**LOC_Os11g03470, Homoserine dehydrogenase, Oryza sativa**

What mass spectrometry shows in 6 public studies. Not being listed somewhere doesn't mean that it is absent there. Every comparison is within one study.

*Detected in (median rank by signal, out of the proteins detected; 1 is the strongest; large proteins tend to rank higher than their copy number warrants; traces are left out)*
- leaf (Oryza sativa with Magnaporthe oryzae)  no. 790 of 2300 (1 study)
- seedling  no. 1300 of 4200 (1 study)
- anther  no. 1200 of 2000 (1 study)
- leaf  no. 2300 of 6200 (3 studies, 660 to 4300)
- shoot (Oryza sativa with Rhizoctonia solani)  no. 2400 of 4300 (1 study)
- shoot  no. 2400 of 4300 (1 study)